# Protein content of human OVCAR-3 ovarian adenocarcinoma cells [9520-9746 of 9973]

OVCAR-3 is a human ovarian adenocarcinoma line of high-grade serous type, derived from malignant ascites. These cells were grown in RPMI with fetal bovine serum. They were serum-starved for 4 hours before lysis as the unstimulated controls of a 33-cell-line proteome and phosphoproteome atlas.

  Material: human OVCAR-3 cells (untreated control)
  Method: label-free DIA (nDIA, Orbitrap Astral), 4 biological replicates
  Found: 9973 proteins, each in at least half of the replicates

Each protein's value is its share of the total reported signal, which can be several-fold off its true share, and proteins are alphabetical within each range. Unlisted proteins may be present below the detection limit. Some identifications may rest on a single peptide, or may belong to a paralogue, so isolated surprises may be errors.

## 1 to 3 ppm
  ACER3, Alkaline ceramidase 3
  ACVR2B, Activin receptor type-2B
  ADCK2, Uncharacterized aarF domain-containing protein kinase 2
  ADRA2A, Alpha-2A adrenergic receptor
  AKAP5, A-kinase anchor protein 5
  AKAP7, A-kinase anchor protein 7 isoform gamma
  AMH, Muellerian-inhibiting factor
  ANO1, Anoctamin-1
  ARHGEF3, Rho guanine nucleotide exchange factor 3
  ASB7, Ankyrin repeat and SOCS box protein 7
  ASIC1, Acid-sensing ion channel 1
  ATP6V1C2, V-type proton ATPase subunit C 2
  ATXN7L2, Ataxin-7-like protein 2
  AUNIP, Aurora kinase A- and ninein-interacting protein
  BAHD1, Bromo adjacent homology domain-containing 1 protein
  BCAS4, Breast carcinoma-amplified sequence 4
  BCL2, Apoptosis regulator Bcl-2
  BICRAL, BRD4-interacting chromatin-remodeling complex-associated protein-like
  BMAL2, Basic helix-loop-helix ARNT-like protein 2
  BMI1, Polycomb complex protein BMI-1
  BTBD8, BTB/POZ domain-containing protein 8
  BTG2, Protein BTG2
  C18orf32, UPF0729 protein C18orf32
  C1orf74, UPF0739 protein C1orf74
  C4A, Complement C4-A
  CCDC142, Coiled-coil domain-containing protein 142
  CCR9, C-C chemokine receptor type 9
  CDON, Cell adhesion molecule-related/down-regulated by oncogenes
  CEP164, Centrosomal protein of 164 kDa
  CEP83, Centrosomal protein of 83 kDa
  CITED2, Cbp/p300-interacting transactivator 2
  COPZ2, Coatomer subunit zeta-2
  COX8A, Cytochrome c oxidase subunit 8A, mitochondrial
  CPLANE1, Ciliogenesis and planar polarity effector 1
  CRAMP1, Protein cramped-like
  DAAM2, Disheveled-associated activator of morphogenesis 2
  DAGLA, Diacylglycerol lipase-alpha
  DENND5A, DENN domain-containing protein 5A
  DMTF1, Cyclin-D-binding Myb-like transcription factor 1
  DTX4, E3 ubiquitin-protein ligase DTX4
  EEIG2, EEIG family member 2
  EFCAB12, EF-hand calcium-binding domain-containing protein 12
  ELOVL6, Very long chain fatty acid elongase 6
  ENTPD3, Ectonucleoside triphosphate diphosphohydrolase 3
  EOLA1, Protein EOLA1
  EP400P1, Putative EP400-like protein
  ERAP2, Endoplasmic reticulum aminopeptidase 2
  ERVK3-1, Endogenous retrovirus group K3 member 1
  ESCO1, N-acetyltransferase ESCO1
  EVC2, Limbin
  F2R, Proteinase-activated receptor 1
  FAHD2B, Oxaloacetate tautomerase FAHD2B, mitochondrial
  FAM110C, Protein FAM110C
  FAM174B, Membrane protein FAM174B
  FAM200A, Protein FAM200A
  FAM221A, Protein FAM221A
  FBLN1, Fibulin-1
  FBXL2, F-box/LRR-repeat protein 2
  FBXO6, F-box only protein 6
  FEM1A, Protein fem-1 homolog A
  FICD, Protein adenylyltransferase FICD
  FMNL1, Formin-like protein 1
  FOXD1, Forkhead box protein D1
  FOXR2, Forkhead box protein R2
  FRAT2, GSK-3-binding protein FRAT2
  FZD3, Frizzled-3
  GALNT18, Polypeptide N-acetylgalactosaminyltransferase 18
  GFRA1, GDNF family receptor alpha-1
  GRTP1, Growth hormone-regulated TBC protein 1
  GSTM4, Glutathione S-transferase Mu 4
  GTF3C6, General transcription factor 3C polypeptide 6
  HIPK3, Homeodomain-interacting protein kinase 3
  HIVEP1, Zinc finger protein 40
  HS6ST1, Heparan-sulfate 6-O-sulfotransferase 1
  HSD3B7, 3 beta-hydroxysteroid dehydrogenase type 7
  IER5L, Immediate early response gene 5-like protein
  IFI27L2, Interferon alpha-inducible protein 27-like protein 2
  IL1R2, Interleukin-1 receptor type 2
  IL4I1, L-amino-acid oxidase
  INTU, Protein inturned
  KIF24, Kinesin-like protein KIF24
  KLHL25, Kelch-like protein 25
  KLHL28, Kelch-like protein 28
  KMT5C, Histone-lysine N-methyltransferase KMT5C
  LEPROT, Leptin receptor gene-related protein
  LIPT1, Lipoyl amidotransferase LIPT1, mitochondrial
  LRMDA, Leucine-rich melanocyte differentiation-associated protein
  LRRC37A2/LRRC37A/LRRC37A3, Leucine-rich repeat-containing protein 37A2
  LURAP1L, Leucine rich adaptor protein 1-like
  MAFB, Transcription factor MafB
  MAN1A1, Mannosyl-oligosaccharide 1,2-alpha-mannosidase IA
  MARCHF7, E3 ubiquitin-protein ligase MARCHF7
  MAST3, Microtubule-associated serine/threonine-protein kinase 3
  MDFIC, MyoD family inhibitor domain-containing protein
  MEIOB, Meiosis-specific with OB domain-containing protein
  METTL25, Probable methyltransferase-like protein 25
  MEX3C, RNA-binding E3 ubiquitin-protein ligase MEX3C
  MFSD11, UNC93-like protein MFSD11
  MIDN, Midnolin
  MKS1, Tectonic-like complex member MKS1
  MLLT10, Protein AF-10
  MOCOS, Molybdenum cofactor sulfurase
  MXD3, Max dimerization protein 3
  NAALAD2, N-acetylated-alpha-linked acidic dipeptidase 2
  NAIF1, Nuclear apoptosis-inducing factor 1
  NAPEPLD, N-acyl-phosphatidylethanolamine-hydrolyzing phospholipase D
  NDFIP2, NEDD4 family-interacting protein 2
  NINJ1, Ninjurin-1
  NMES1, Normal mucosa of esophagus-specific gene 1 protein
  NPDC1, Neural proliferation differentiation and control protein 1
  NTNG1, Netrin-G1
  OTUD3, OTU domain-containing protein 3
  PDE1C, Dual specificity calcium/calmodulin-dependent 3',5'-cyclic nucleotide phosphodiesterase 1C
  PER1, Period circadian protein homolog 1
  PER3, Period circadian protein homolog 3
  PHF1, PHD finger protein 1
  PHLDB3, Pleckstrin homology-like domain family B member 3
  PHLPP2, PH domain leucine-rich repeat-containing protein phosphatase 2
  PHYHIPL, Phytanoyl-CoA hydroxylase-interacting protein-like
  PIPSL, Putative PIP5K1A and PSMD4-like protein
  PLEKHH1, Pleckstrin homology domain-containing family H member 1
  PLEKHH3, Pleckstrin homology domain-containing family H member 3
  PLPP1, Phospholipid phosphatase 1
  POC1B, POC1 centriolar protein homolog B
  PPP2R5B, Serine/threonine-protein phosphatase 2A 56 kDa regulatory subunit beta isoform
  PPTC7, Protein phosphatase PTC7 homolog
  PRKCQ, Protein kinase C theta type
  PSTK, L-seryl-tRNA(Sec) kinase
  RARB, Retinoic acid receptor beta
  RASSF3, Ras association domain-containing protein 3
  RBM18, Probable RNA-binding protein 18
  RCAN3, Calcipressin-3
  REEP2, Receptor expression-enhancing protein 2
  RFNG, Beta-1,3-N-acetylglucosaminyltransferase radical fringe
  RGPD5, RANBP2-like and GRIP domain-containing protein 5/6
  RGS7, Regulator of G-protein signaling 7
  RIT1, GTP-binding protein Rit1
  RNF11, RING finger protein 11
  RNPEPL1, Aminopeptidase RNPEPL1
  RTKN2, Rhotekin-2
  RTL10, Protein Bop
  RTN4R, Reticulon-4 receptor
  SIX1, Homeobox protein SIX1
  SLC19A3, Thiamine transporter 2
  SLC25A26, Mitochondrial S-adenosylmethionine carrier protein
  SLC25A39, Mitochondrial glutathione transporter SLC25A39
  SLC26A11, Sodium-independent sulfate anion transporter
  SLC26A7, Anion exchange transporter
  SLC36A4, Neutral amino acid uniporter 4
  SLC66A2, Solute carrier family 66 member 2
  SLC6A11, Sodium- and chloride-dependent GABA transporter 3
  SNAI1, Zinc finger protein SNAI1
  SNAPC2, snRNA-activating protein complex subunit 2
  SNX22, Sorting nexin-22
  SOX11, Transcription factor SOX-11
  SP4, Transcription factor Sp4
  SPIDR, DNA repair-scaffolding protein
  SPRTN, DNA-dependent metalloprotease SPRTN
  SPRY2, Protein sprouty homolog 2
  SSX2, Protein SSX2
  STARD3, StAR-related lipid transfer protein 3
  STMN3, Stathmin-3
  TACR1, Substance-P receptor
  TBC1D30, TBC1 domain family member 30
  TCAIM, T-cell activation inhibitor, mitochondrial
  TGFBR3, Transforming growth factor beta receptor type 3
  TIAM2, Rho guanine nucleotide exchange factor TIAM2
  TICAM1, TIR domain-containing adapter molecule 1
  TMEM129, E3 ubiquitin-protein ligase TM129
  TMEM242, Transmembrane protein 242
  TMEM47, Transmembrane protein 47
  TNFSF13, Tumor necrosis factor ligand superfamily member 13
  TOB2, Protein Tob2
  TRAF5, TNF receptor-associated factor 5
  TRIM8, E3 ubiquitin-protein ligase TRIM8
  TRPV4, Transient receptor potential cation channel subfamily V member 4
  TUBD1, Tubulin delta chain
  UHMK1, Serine/threonine-protein kinase Kist
  UNC50, Protein unc-50 homolog
  VGLL1, Transcription cofactor vestigial-like protein 1
  WDPCP, WD repeat-containing and planar cell polarity effector protein fritz homolog
  WDR90, WD repeat-containing protein 90
  XKR8, XK-related protein 8
  ZCCHC2, Zinc finger CCHC domain-containing protein 2
  ZFAND3, AN1-type zinc finger protein 3
  ZMYND19, Zinc finger MYND domain-containing protein 19
  ZNF12, Zinc finger protein 12
  ZNF14, Zinc finger protein 14
  ZNF16, Zinc finger protein 16
  ZNF174, Zinc finger protein 174
  ZNF195, Zinc finger protein 195
  ZNF239, Zinc finger protein 239
  ZNF260, Zinc finger protein 260
  ZNF273, Zinc finger protein 273
  ZNF286A, Zinc finger protein 286A
  ZNF319, Zinc finger protein 319
  ZNF350, Zinc finger protein 350
  ZNF385B, Zinc finger protein 385B
  ZNF407, Zinc finger protein 407
  ZNF410, Zinc finger protein 410
  ZNF417, Zinc finger protein 417
  ZNF420, Zinc finger protein 420
  ZNF561, Zinc finger protein 561
  ZNF562, Zinc finger protein 562
  ZNF566, Zinc finger protein 566
  ZNF567, Zinc finger protein 567
  ZNF569, Zinc finger protein 569
  ZNF624, Zinc finger protein 624
  ZNF655, Zinc finger protein 655
  ZNF783, Zinc finger protein 783
  ZNF845, Zinc finger protein 845
  ZNF850, Zinc finger protein 850
  ZNRF1, E3 ubiquitin-protein ligase ZNRF1
  ZSCAN31, Zinc finger and SCAN domain-containing protein 31
  ZXDB, Zinc finger X-linked protein ZXDB

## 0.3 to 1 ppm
  ADCY5, Adenylate cyclase type 5
  ADPRHL1, Inactive ADP-ribosyltransferase ARH2
  ATXN7L3, Ataxin-7-like protein 3
  GLI4, Zinc finger protein GLI4
  IFNAR2, Interferon alpha/beta receptor 2
  PTPN18, Tyrosine-protein phosphatase non-receptor type 18
  RABL2B, Rab-like protein 2B
  SLC38A4, Sodium-coupled neutral amino acid transporter 4
  SSBP4, Single-stranded DNA-binding protein 4
  SSX1, Protein SSX1
  ZBTB49, Zinc finger and BTB domain-containing protein 49
  ZNF557, Zinc finger protein 557